== Proteins in size-exclusion fraction 4 of dog cerebrospinal fluid (rows 1–280 of 1122) ==

Pooled dog CSF (6 ml) was concentrated by ultrafiltration and separated on a size-exclusion column. The fourth 500 µl fraction, which elutes just after the vesicle peak, was collected. Smaller particles such as lipoproteins and large protein complexes are expected here.

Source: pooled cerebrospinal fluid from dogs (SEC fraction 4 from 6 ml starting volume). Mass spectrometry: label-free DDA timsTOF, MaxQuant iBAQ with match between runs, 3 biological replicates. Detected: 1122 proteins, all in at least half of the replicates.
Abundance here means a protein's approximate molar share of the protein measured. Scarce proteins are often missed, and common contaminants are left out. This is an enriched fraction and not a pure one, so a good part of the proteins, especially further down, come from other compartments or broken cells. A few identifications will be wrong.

APOE (Apolipoprotein E) [P18649]: 150000 ppm; APOA1 (Apolipoprotein A-I) [P02648]: 120000 ppm; CLU (Clusterin) [P25473]: 81000 ppm; APOD (Apolipoprotein D) [E2RNL8]: 50000 ppm; AGT (Angiotensin 1-10) [F1PAL5]: 35000 ppm; C3 (C3-beta-c) [F1PGM1]: 24000 ppm; CANT1 (Galectin-3-binding protein) [A0A5F4CWL0]: 24000 ppm; TTR (Transthyretin) [E2R5U8]: 21000 ppm; PCOLCE (Procollagen C-endopeptidase enhancer) [E2RC23]: 20000 ppm; ALB (Albumin) [P49822]: 15000 ppm; VTN (Vitronectin) [F1PUM6]: 15000 ppm; LOC481722 (C4a anaphylatoxin) [J9PAD1]: 11000 ppm; PLTP (Phospholipid transfer protein) [J9P6T3]: 11000 ppm; FBLN1 (Fibulin-1) [A0A5F4C477]: 10000 ppm; GSN (Actin-depolymerizing factor) [F6Y3P9]: 10000 ppm; COL1A1 (Collagen alpha-1(I) chain) [Q9XSJ7]: 10000 ppm; H9GWR8 (Uncharacterized protein): 9900 ppm; PTGDS (Prostaglandin-H2 D-isomerase) [Q9XS65]: 9200 ppm; LOC611458 (Uncharacterized protein) [F6UME0]: 9200 ppm; C1S (Complement C1s) [F1P6E1]: 9100 ppm; C1QC (Complement C1q C chain) [A0A3B0ITT8]: 9000 ppm; IGHM (Immunoglobulin heavy constant mu) [E2RE31]: 8500 ppm; C1R (Complement subcomponent C1r) [F1PNG7]: 8500 ppm; MFGE8 (Milk fat globule EGF and factor V/VIII domain containing) [A0A5F4C7N8]: 7900 ppm.
APOC1 (Apolipoprotein C-I) [P56595]: 7600 ppm; FN1 (Fibronectin) [A0A5F4BW32]: 7500 ppm; COL1A2 (Collagen alpha-2(I) chain) [O46392]: 7300 ppm; C4BPA (Complement component 4 binding protein alpha) [F1PGM9]: 6400 ppm; H1-2 (Histone H2B) [A0A5F4BU46]: 5700 ppm; APOA4 (Apolipoprotein A-IV) [E2RE76]: 5600 ppm; J9P9J6 (Uncharacterized protein): 5300 ppm; JCHAIN (Joining chain of multimeric IgA and IgM) [A0A5F4D9G5]: 5200 ppm; FBLN2 (Fibulin 2) [J9P2K0]: 4800 ppm; EFEMP1 (EGF containing fibulin extracellular matrix protein 1) [E2R612]: 4600 ppm; SERPIND1 (Serpin family D member 1) [E2RLN1]: 4400 ppm; C1QB (Adiponectin A) [J9P1G2]: 4400 ppm; A0A5F4CPZ6 (Ig-like domain-containing protein): 4200 ppm; APOC3 (Apolipoprotein C-III) [P12279]: 3600 ppm; FGB (Fibrinogen beta chain) [F1PGS2]: 3600 ppm; LAMC1 (Laminin subunit gamma 1) [F1PHK9]: 3600 ppm; FBLN5 (Fibulin-5) [A0A5F4C884]: 3400 ppm; A0A5F4CSF0 (Ig-like domain-containing protein): 3300 ppm; SERPING1 (Serpin family G member 1) [F1PYX9]: 3300 ppm; E2RCC8 (Uncharacterized protein): 3200 ppm; TF (Beta-1 metal-binding globulin) [J9P430]: 3200 ppm; FGG (Fibrinogen gamma chain) [F1P8G0]: 3200 ppm; CFH (Uncharacterized protein) [E2RK21]: 3100 ppm; LOC100855558 (GLOBIN domain-containing protein) [J9JHF7]: 3000 ppm.
LUM (Lumican) [E2R416]: 3000 ppm; FETUB (Fetuin B) [A0A5F4CEP4]: 3000 ppm; BCAN (Brevican) [H6VX53]: 2900 ppm; C7 (Complement C7) [A0A5F4CCV6]: 2900 ppm; SERPINA3 (SERPIN domain-containing protein) [F1PH87]: 2900 ppm; HP (Haptoglobin) [P19006]: 2900 ppm; APOA2 (Apolipoprotein A-II) [E2RAK7]: 2900 ppm; ATP6AP2 (ATPase H(+)-transporting lysosomal accessory protein 2) [A0A5F4CCU0]: 2700 ppm; CD5L (Apoptosis inhibitor of macrophage) [W8VYQ1]: 2700 ppm; PROS1 (Vitamin K-dependent protein S) [F1PSS8]: 2600 ppm; ITIH1 (Inter-alpha-trypsin inhibitor heavy chain 1) [F1Q418]: 2500 ppm; GM2A (GM2 ganglioside activator) [F1P8U3]: 2500 ppm; LOC607874 (Cystatin domain-containing protein) [J9NS29]: 2400 ppm; THY1 (Thy-1 antigen) [J9P7X2]: 2400 ppm; FGA (Fibrinogen alpha chain) [F1PBL4]: 2400 ppm; LBP (Lipopolysaccharide-binding protein) [E2QW61]: 2300 ppm; SERPINF2 (Serpin family F member 2) [E2R4V3]: 2300 ppm; BGN (Biglycan) [O02678]: 2300 ppm; SPARCL1 (SPARC-like protein 1) [E2RPF3]: 2300 ppm; UBA52 (Ubiquitin-ribosomal protein eL40 fusion protein) [P63050]: 2300 ppm; EFEMP2 (EGF containing fibulin extracellular matrix protein 2) [E2RNX7]: 2300 ppm; CLEC3B (C-type lectin domain family 3 member B) [E2RPB8]: 2100 ppm; PTPRZ1 (Protein-tyrosine-phosphatase) [A0A5F4CYQ1]: 2000 ppm; B2M (Beta-2-microglobulin) [E2RN10]: 2000 ppm.
VCAN (Versican) [A0A5F4CY07]: 2000 ppm; COL3A1 (Collagen type III alpha 1 chain) [F1PG69]: 2000 ppm; PSAP (Prosaposin) [E2RLF1]: 1900 ppm; AGRN (Agrin) [F1Q2Z6]: 1900 ppm; LAMA2 (Laminin subunit alpha 2) [F1PEZ5]: 1800 ppm; L7N0F2 (Ig-like domain-containing protein): 1800 ppm; C2 (C3/C5 convertase) [A0A5F4CR45]: 1800 ppm; SOD3 (Superoxide dismutase) [F1PAS8]: 1800 ppm; CD59 (MAC-inhibitory protein) [J9P4N4]: 1700 ppm; OGN (Mimecan) [E2RNR0]: 1700 ppm; TNN (Tenascin N) [F1P6E3]: 1700 ppm; F2 (Prothrombin) [E2RRM2]: 1700 ppm; LAMB2 (Laminin subunit beta 2) [E2R4J1]: 1600 ppm; LAMB1 (Laminin subunit beta 1) [A0A5F4C4G4]: 1600 ppm; AHSG (Alpha-2-HS-glycoprotein) [E2QUV3]: 1500 ppm; RBP4 (Plasma retinol-binding protein) [A0A5F4CED7]: 1500 ppm; APOC2 (Apolipoprotein C-II) [P12278]: 1500 ppm; C1QA (Complement C1q subcomponent subunit A) [J9P4B4]: 1500 ppm; NID1 (Nidogen 1) [A0A5F4CR47]: 1500 ppm; LOC102155886 (Serum amyloid A protein) [A0A5F4D168]: 1500 ppm; A0A5F4CWK7 (Ig-like domain-containing protein): 1500 ppm; PON3 (Paraoxonase) [E2RPW3]: 1400 ppm; KNG1 (Kininogen 1) [E2R886]: 1300 ppm; NCAM1 (Neural cell adhesion molecule 1) [A0A5F4C8R3]: 1200 ppm.
SERPINA1 (Serpin family A member 1) [F1PCE5]: 1200 ppm; LOC475497 (Uncharacterized protein) [H9GW57]: 1200 ppm; CNTN1 (Contactin 1) [A0A5F4BV75]: 1200 ppm; CCL14 (C-C motif chemokine) [E2RA67]: 1200 ppm; H1-4 (H1.4 linker histone, cluster member) [J9P9U7]: 1100 ppm; GOLM1 (Golgi membrane protein 1) [A0A5F4DFI4]: 1100 ppm; ST13 (TPR_REGION domain-containing protein) [A0A5F4CJX2]: 1100 ppm; THBS4 (Thrombospondin 4) [F1PSS2]: 1100 ppm; TBX20 (T-box transcription factor 20) [J9JHY2]: 940 ppm; APOM (Apolipoprotein M) [E2RQ71]: 940 ppm; OLFML3 (Olfactomedin like 3) [F1PQV4]: 940 ppm; COL4A1 (Collagen type IV alpha 1 chain) [Q28271]: 930 ppm; SPP2 (Secreted phosphoprotein 2) [F1PD34]: 920 ppm; ITIH2 (Inter-alpha-trypsin inhibitor heavy chain 2) [F1PG39]: 900 ppm; C9 (Complement C9) [E2RFV9]: 890 ppm; PTX3 (Pentraxin 3) [E2QZN8]: 880 ppm; COL6A3 (Collagen type VI alpha 3 chain) [Q4KKT6]: 860 ppm; NELL2 (Neural EGFL like 2) [A0A5F4BT31]: 860 ppm; DCN (Decorin) [Q29393]: 860 ppm; A0A5F4CBH6 (Ig-like domain-containing protein): 830 ppm; RARRES1 (Retinoic acid receptor responder 1) [J9NYI1]: 820 ppm; A1BG (Alpha-1-B glycoprotein) [A0A5F4CTD0]: 790 ppm; SERPINC1 (Antithrombin-III) [E2RES2]: 790 ppm; COL6A1 (Collagen type VI alpha 1 chain) [J9P889]: 780 ppm.
A0A5F4DAX5 (Ig-like domain-containing protein): 770 ppm; LGALS1 (Galectin) [A0A5F4BNM9]: 760 ppm; 607076 (Monocyte differentiation antigen CD14) [A0A1S7J0A8]: 750 ppm; ACTB (Actin, cytoplasmic 1) [O18840]: 750 ppm; P01785 (Ig heavy chain V region MOO): 740 ppm; GPM6A (Glycoprotein M6A) [F1P897]: 710 ppm; PRG4 (Proteoglycan 4) [F1PXD6]: 710 ppm; Crsp-3 (Calcitonin receptor-stimulating peptide 3) [B3XXE8]: 700 ppm; TMSB4X (Thymosin beta) [A0A5F4CXK4]: 690 ppm; SLC5A5 (Solute carrier family 5 member 5) [E2RMU7]: 690 ppm; VWF (von Willebrand factor) [Q28295]: 690 ppm; TNC (Tenascin C) [A0A5F4CR63]: 690 ppm; GPX3 (Glutathione peroxidase) [J9P028]: 680 ppm; IGKC (Immunoglobulin kappa constant) [F1PNY2]: 660 ppm; P01784 (Ig heavy chain V region GOM): 660 ppm, found in 2 of 3; A0A5F4C1S5 (Ig-like domain-containing protein): 650 ppm; GAPDH (Glyceraldehyde-3-phosphate dehydrogenase) [Q0QET4]: 640 ppm; COL12A1 (Collagen type XII alpha 1 chain) [F6XWS5]: 630 ppm; KLK6 (Kallikrein-related peptidase 6) [E2FGH6]: 630 ppm; C5 (Complement C5) [F1P7J4]: 620 ppm; A0A5F4CH63 (Ig-like domain-containing protein): 590 ppm; F5 (Coagulation factor V) [F1PN98]: 590 ppm; QSOX1 (Sulfhydryl oxidase) [A0A5F4CZM1]: 580 ppm; C8B (Complement component 8 subunit beta) [E2R141]: 570 ppm.
PLG (Plasminogen) [F1Q421]: 560 ppm; ATP1A1 (Sodium/potassium-transporting ATPase subunit alpha-1) [P50997]: 560 ppm; CHL1 (Cell adhesion molecule L1 like) [E2R7N6]: 560 ppm; SERPINF1 (Serpin family F member 1) [A0A5F4CK29]: 550 ppm; APBB1 (Amyloid beta precursor protein binding family B member 1) [F1PZR4]: 550 ppm; HBB (Hemoglobin subunit beta) [P60524]: 550 ppm; NPTX1 (Neuronal pentraxin 1) [E2R478]: 540 ppm; CD81 (Tetraspanin) [F1PB66]: 530 ppm; Dkk-3 (Dickkopf 3 homolog) [W0RY37]: 520 ppm; GPLD1 (Glycosyl-phosphatidylinositol-specific phospholipase D) [A0A5F4BY85]: 510 ppm; SPP1 (Secreted phosphoprotein 1) [Q3HTT3]: 510 ppm; PI16 (Peptidase inhibitor 16) [F1PHS6]: 490 ppm; GC (Gc-globulin) [F1P841]: 490 ppm; PRNP (Major prion protein) [L0ESW1]: 490 ppm; BCAT1 (Branched-chain-amino-acid aminotransferase) [F1PY28]: 490 ppm; PCSK1N (Proprotein convertase subtilisin/kexin type 1 inhibitor) [E2RIQ3]: 490 ppm; FABP5 (Uncharacterized protein) [J9NWA8]: 480 ppm; TGFBI (Transforming growth factor-beta-induced protein ig-h3) [F1PW10]: 480 ppm; ATP6AP1 (ATPase H+ transporting accessory protein 1) [A0A5F4CCB2]: 480 ppm; RELN (Reelin) [J9NZL6]: 480 ppm; HSPG2 (Heparan sulfate proteoglycan 2) [J9NRJ0]: 460 ppm; A0A5F4DJ18 (Ig-like domain-containing protein): 450 ppm; APOC4 (Apolipoprotein C-IV) [E2RGB0]: 450 ppm; ANXA11 (Annexin) [A0A5F4DHG6]: 450 ppm.
NCAN (Neurocan) [A0A5F4C4W8]: 440 ppm; A0A5F4CSD5 (Ig-like domain-containing protein): 440 ppm; ATP1B1 (Sodium/potassium-transporting ATPase subunit beta) [J9P7J0]: 430 ppm; PLA2G7 (Platelet-activating factor acetylhydrolase) [Q28262]: 430 ppm; SRPX (Uncharacterized protein) [L7N0F0]: 430 ppm; TNR (Tenascin R) [F1P798]: 420 ppm; MFAP5 (Microfibril associated protein 5) [E2RTJ5]: 410 ppm; EMILIN1 (Elastin microfibril interfacer 1) [A0A5F4CC39]: 400 ppm; C4BPB (Complement component 4 binding protein beta) [J9NYG8]: 400 ppm; LRP1 (LDL receptor related protein 1) [E2R4Q1]: 380 ppm; B4GAT1 (Beta-1,4-glucuronyltransferase 1) [E2RM44]: 380 ppm; CFB (C3/C5 convertase) [E2RS75]: 370 ppm; MGP (Matrix Gla protein) [E2REP3]: 370 ppm; SRGN (Serglycin) [F6V440]: 360 ppm; CP (Ceruloplasmin) [A0A5F4CRH0]: 360 ppm; APM1 (Adiponectin) [Q76C76]: 350 ppm; NID2 (Nidogen 2) [A0A5F4DC35]: 350 ppm; FAM3C (Protein FAM3C) [F1PGP3]: 350 ppm; VCAM1 (Vascular cell adhesion protein 1) [Q28260]: 350 ppm; IGF2 (Insulin-like growth factor II) [E0W6Z5]: 350 ppm; ITIH4 (Inter-alpha-trypsin inhibitor heavy chain 4) [H9GWY3]: 340 ppm; PAM (Peptidylglycine alpha-amidating monooxygenase) [F6X870]: 340 ppm; Q9MZD3 (Peptidyl-prolyl cis-trans isomerase): 340 ppm; CFI (Complement factor I) [E2R7A3]: 340 ppm.
ECM2 (Extracellular matrix protein 2) [E2RPH7]: 330 ppm; SSC5D (Scavenger receptor cysteine rich family member with 5 domains) [E2R0D2]: 330 ppm; SEZ6L (Seizure related 6 homolog like) [F1PE88]: 330 ppm; CFP (Complement factor properdin) [E2RH18]: 320 ppm; EXTL2 (Exostosin like glycosyltransferase 2) [J9P983]: 320 ppm; CCL23 (SCY domain-containing protein) [J9PBF2]: 320 ppm; Q2EG92 (Lubricin): 320 ppm; SBSPON (Somatomedin B and thrombospondin type 1 domain containing) [E2R4R5]: 320 ppm; CST6 (Cystatin E/M) [E2RJE4]: 310 ppm; OAF (Out at first protein homolog) [J9NRG9]: 310 ppm; LAMA4 (Laminin subunit alpha 4) [F1PR66]: 310 ppm; MAMDC2 (MAM domain containing 2) [A0A5F4CTM5]: 300 ppm; MYOC (Myocilin) [Q2PT31]: 300 ppm; J9P3L5 (Ig-like domain-containing protein): 300 ppm; COL4A2 (Collagen type IV alpha 2 chain) [Q28272]: 290 ppm; SERPINA4 (Serpin family A member 4) [F1PHN8]: 290 ppm; NRCAM (Neuronal cell adhesion molecule) [J9NVV7]: 290 ppm; OLFML2B (Olfactomedin like 2B) [F1PAD2]: 270 ppm; SPARC (Osteonectin) [E2RMA3]: 270 ppm; ANXA5 (Annexin) [A0A0F7RNT6]: 270 ppm; GSTP1 (GST class-pi) [F1Q0J0]: 270 ppm; TUBA1B (Tubulin alpha chain) [A0A5F4CS96]: 260 ppm; SERPINI1 (Serpin family I member 1) [E2RLA3]: 260 ppm; APOH (Beta-2-glycoprotein 1) [P33703]: 260 ppm.
MDH1 (Malate dehydrogenase) [E2QV08]: 260 ppm; CBLN3 (Cerebellin 3 precursor) [J9PAQ9]: 250 ppm; OMD (Osteomodulin) [E2RNR9]: 250 ppm; AMBP (Alpha-1-microglobulin) [J9NUI6]: 250 ppm; C8A (Complement C8 alpha chain) [E2R109]: 250 ppm; LDHB (L-lactate dehydrogenase) [E2R761]: 240 ppm; SCG3 (Secretogranin III) [E2R3B0]: 240 ppm; C6H16orf89 (Chromosome 6 C16orf89 homolog) [F1Q1L4]: 240 ppm; H4C7 (Histone H4) [F2Z4N2]: 240 ppm; ENPP2 (Ectonucleotide pyrophosphatase/phosphodiesterase 2) [A0A5F4CUI4]: 240 ppm; FBN1 (Fibrillin 1) [F1PIA3]: 240 ppm; VNN1 (Pantetheinase) [Q9TSX8]: 230 ppm; LDLR (Low density lipoprotein receptor) [A0A5F4D8A3]: 230 ppm; FOLR1 (Folate_rec domain-containing protein) [A0A5F4CJI0]: 230 ppm; J9NWJ5 (Thioredoxin): 230 ppm; CLSTN1 (Uncharacterized protein) [J9JHQ1]: 230 ppm; SERPINA5 (SERPIN domain-containing protein) [E2RMF9]: 220 ppm; TUBB4B (Tubulin beta chain) [L7N0I7]: 220 ppm; A0A5F4DCY9 (Ig-like domain-containing protein): 220 ppm; A0A5F4BSL9 (Uncharacterized protein): 220 ppm; C8G (Complement C8 gamma chain) [F6XKC0]: 220 ppm; APLP1 (Amyloid beta precursor like protein 1) [F1PKW5]: 220 ppm; NOTCH3 (Notch receptor 3) [F1Q2J4]: 220 ppm; B4GALT1 (Beta-1,4-galactosyltransferase 1) [F1PGZ1]: 210 ppm.
VCP (15S Mg(2+)-ATPase p97 subunit) [E2RLQ9]: 210 ppm; HSPA8 (Heat shock protein family A (Hsp70) member 8) [E2R0T6]: 210 ppm; CYSTM1 (Cysteine-rich and transmembrane domain-containing protein 1) [E2R299]: 210 ppm; IFT88 (Intraflagellar transport 88) [E2R838]: 210 ppm; ARF3 (Uncharacterized protein) [A0A5F4CUV9]: 210 ppm; MAN2B1 (Alpha-mannosidase) [F1PKB2]: 200 ppm; C6 (Complement component C6) [A0A5F4CNZ1]: 200 ppm; KCNJ13 (Potassium inwardly rectifying channel subfamily J member 13) [E2R7P4]: 200 ppm; LOC484960 (Anaphylatoxin-like domain-containing protein) [F1P707]: 200 ppm; LSAMP (Limbic system associated membrane protein) [A0A5F4DKP9]: 200 ppm; DAG1 (Dystroglycan 1) [Q9TSZ6]: 200 ppm; PLXDC2 (Plexin domain containing 2) [A0A5F4C6E6]: 200 ppm; FGL1 (Fibrinogen like 1) [J9NT12]: 200 ppm; CDH2 (Cadherin-2) [A0A0B5CSQ5]: 200 ppm; SELENOF (Sep15_SelM domain-containing protein) [A0A5F4DC59]: 190 ppm; SLC12A4 (Solute carrier family 12 member 4) [F1PA63]: 190 ppm; CAPS (Calcyphosin) [P10463]: 190 ppm; NCAM2 (Neural cell adhesion molecule 2) [F1PBL5]: 190 ppm; LOC102151751 (IGv domain-containing protein) [F1PQR4]: 180 ppm; TINAGL1 (Tubulointerstitial nephritis antigen like 1) [E2QXH3]: 180 ppm; VWA1 (von Willebrand factor A domain containing 1) [F6XL96]: 180 ppm; HRG (Histidine rich glycoprotein) [F1PZC6]: 180 ppm; PARP6 (Pyruvate kinase) [A0A5F4CM27]: 180 ppm; GNAI2 (Guanine nucleotide-binding protein G(i) subunit alpha-2) [P38400]: 180 ppm.
SDCBP (Uncharacterized protein) [F1PKR0]: 180 ppm; ANXA2 (Annexin A2) [Q6TEQ7]: 180 ppm; NARS1 (Asparagine--tRNA ligase) [E2QV97]: 170 ppm; PRDX5 (Thioredoxin-dependent peroxiredoxin) [F1PFI3]: 170 ppm; SEZ6L2 (Seizure related 6 homolog like 2) [J9NZW8]: 170 ppm; RDX (Radixin) [E2RRC6]: 170 ppm; YWHAQ (14-3-3 protein theta) [A0A5F4CT62]: 170 ppm; PRDX6 (Peroxiredoxin-6) [F1PC59]: 170 ppm; LYZF1 (Lysozyme C, spleen isozyme) [P81709]: 170 ppm; AEBP1 (AE binding protein 1) [H9GW59]: 170 ppm; A0A5F4BTM1 (Ig-like domain-containing protein): 160 ppm; RHOA (Transforming protein RhoA) [P24406]: 160 ppm; CTHRC1 (Collagen triple helix repeat containing 1) [F1P9U9]: 160 ppm, found in 2 of 3; CSF1 (Colony stimulating factor 1) [F1PYK5]: 160 ppm; CKB (Creatine kinase B-type) [P05124]: 150 ppm; OMG (Oligodendrocyte myelin glycoprotein) [E2RFW7]: 150 ppm.

Apolipoproteins E, A-I and D, together with clusterin, make up the top of the list, consistent with high-density lipoprotein-like particles. Large complexes such as complement C1 components (C1q, C1r, C1s), IgM and the J chain are also prominent.